**Fibrinogen gamma chain (Fgg) in Rattus norvegicus [P02680]**

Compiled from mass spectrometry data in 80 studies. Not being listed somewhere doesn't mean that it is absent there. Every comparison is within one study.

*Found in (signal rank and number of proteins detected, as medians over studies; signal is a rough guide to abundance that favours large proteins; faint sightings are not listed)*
blood	no. 21 of 1400 (1 study)
skin	no. 19 of 780 (1 study)
blood plasma	no. 13 of 230 (3 studies, 4 to 17)
biotube graft	no. 37 of 1600 (1 study)
liver microtissues	no. 38 of 880 (1 study)
colon	no. 110 of 1800 (1 study)
periodontal ligament	no. 38 of 190 (1 study)
lung	no. 220 of 5100 (3 studies, 170 to 310)
left atrium	no. 250 of 5600 (1 study)
right atrium	no. 290 of 5700 (1 study)
cerebrospinal fluid	no. 100 of 730 (2 studies, 97 to 110)
glomerulus	no. 370 of 6200 (1 study)
left ventricle	no. 350 of 5400 (1 study)
primitive heart tube	no. 420 of 7100 (1 study)
heart primordium	no. 440 of 7200 (1 study)
prostate	no. 330 of 3900 (1 study)
bronchoalveolar lavage fluid	no. 120 of 470 (1 study)
right ventricle	no. 340 of 3200 (2 studies, 330 to 360)
heart left ventricle	no. 380 of 3300 (5 studies, 260 to 570)
heart	no. 310 of 2100 (13 studies, middle half 300 to 480)
spleen	no. 380 of 2600 (1 study)
liver	no. 440 of 3000 (14 studies, middle half 370 to 530)
testis	no. 560 of 3000 (4 studies, 460 to 1900)
thymus	no. 650 of 3800 (1 study)
ovary	no. 520 of 2400 (1 study)
heart ventricle	no. 520 of 2100 (1 study)
kidney	no. 800 of 4000 (6 studies, 600 to 2100)
skeletal muscle	no. 640 of 2600 (2 studies, 550 to 740)
cochlea	no. 620 of 2000 (1 study)
submandibular gland	no. 990 of 4700 (1 study)
medial prefrontal cortex	no. 980 of 4500 (1 study)
muscle	no. 560 of 1400 (1 study)
neurointermediate lobe of pituitary	no. 1300 of 7400 (2 studies, 1000 to 1500)
trigeminal ganglion	no. 1300 of 4800 (1 study)
lateral septum	no. 1300 of 3800 (1 study)
primary hepatocytes	no. 1000 of 2200 (1 study)
brain	no. 1300 of 2800 (7 studies, 870 to 2000)
frontal cortex	no. 2000 of 6700 (1 study)
visual cortex	no. 1200 of 1900 (1 study)
medial amygdala	no. 2100 of 4500 (1 study)
kidney tubules	no. 2700 of 5900 (1 study)
nucleus accumbens	no. 2700 of 5900 (2 studies, 1300 to 4100)
hippocampus	no. 2600 of 4800 (5 studies, 1300 to 4500)
spinal cord	no. 3100 of 5500 (4 studies, 1200 to 4200)

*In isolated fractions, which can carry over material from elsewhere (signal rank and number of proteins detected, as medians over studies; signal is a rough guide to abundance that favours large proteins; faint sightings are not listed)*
blood plasma, depleted of abundant proteins	no. 33 of 2800 (2 studies, 13 to 53)
adrenal cortex, extracellular matrix	no. 12 of 170 (1 study)
liver, microsomes	no. 320 of 5400 (1 study)
right ventricle, mitochondria	no. 430 of 2500 (1 study)

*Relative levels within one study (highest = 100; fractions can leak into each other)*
heart 100, lung 67, liver 37, spleen 35, down to brain 5
lung 100, skeletal muscle 21, kidney 21, testis 7
liver 100, kidney 73, testis 66, brain 41

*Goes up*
MCAO with 1 day reperfusion vs sham [right cerebral cortex of adult rats]: 2.1x (n=4)
bile acid diet (1% w/w, 10 days) vs control diet [colonic epithelial cells isolated from male Wistar Munich rats]: 1.5x (n=5)
doxorubicin vs saline [hearts of young Sprague-Dawley rats, males and females pooled]: 2.1x (n=6)
4 h after 13.5 min ischemia-reperfusion vs early time point, without preconditioning [left ventricular myocardium of adult male Sprague-Dawley rats]: 3.7x (n=8)
Rbm20 knockout vs wild type [ventricular heart tissue of 3-week-old rats]: 1.6x (n=8)
pregnancy (day 18 of gestation) vs non-pregnant [liver of adult female Wistar rats]: 1.9x (n=7)
spinal cord injury vs sham-operated control [T10 spinal cord tissue of adult female rats]: 3.3x (n=3)
cryoapplication spinal cord injury site vs intact (15 h) [spinal cord of adult Sprague-Dawley rats]: 6.7x (n=2)

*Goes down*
15 days vs day of myocardial infarction, untreated [heart tissue of rats]: 1.8x (n=3)
ischemic preconditioning vs no preconditioning, 4 h after reperfusion from 13.5 min ischemia [left ventricular myocardium of adult male Sprague-Dawley rats]: 2.7x (n=8)
collagenase (24 h) vs untreated [precision-cut liver slices from adult Wistar rats cultured ex vivo]: 2.7x (n=3)
collagenase plus benzonase (24 h) vs untreated [precision-cut liver slices from adult Wistar rats cultured ex vivo]: 2.8x (n=3)
750 µM phenobarbital (72 h) vs untreated [rat 3D liver microtissues (spheroids of hepatocytes)]: 1.4x (n=4)

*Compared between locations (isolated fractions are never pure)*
outer fraction vs inner fraction [decellularized extracellular matrix from adult Sprague-Dawley rat adrenal cortex]: 2.6x lower (n=6)
brain vs liver [Rattus norvegicus]: 2.5x lower (n=3)
kidney vs lung [Rattus norvegicus]: 2.5x lower (n=8, technical repeats)
kidney vs liver [Rattus norvegicus]: 1.5x lower (n=3)
tubules vs glomeruli, after ex vivo perifusion [Rattus norvegicus]: 26x lower (n=3)
liver vs brain [Rattus norvegicus]: 6.5x higher (n=8, technical repeats)
lung vs kidney [Rattus norvegicus]: 4.5x higher (n=4)
skeletal muscle vs liver, both fresh frozen [Rattus norvegicus]: 3.4x lower (n=4)
skeletal muscle vs heart [Rattus norvegicus]: 3.5x lower (n=8, technical repeats)
testis vs liver, both fresh frozen [Rattus norvegicus]: 2.2x lower (n=4)
testis vs kidney [Rattus norvegicus]: 3.1x lower (n=4)